ROHU_018501 Glutathione transferase, Labeo rohita

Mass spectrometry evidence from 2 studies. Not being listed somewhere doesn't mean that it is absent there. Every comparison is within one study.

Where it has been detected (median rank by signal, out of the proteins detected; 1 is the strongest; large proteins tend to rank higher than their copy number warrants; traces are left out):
  intestine — rank 140 of 2000 (1 study)
  kidney (Labeo rohita with Edwardsiella tarda) — rank 120 of 660 (1 study)
  kidney — rank 150 of 820 (1 study)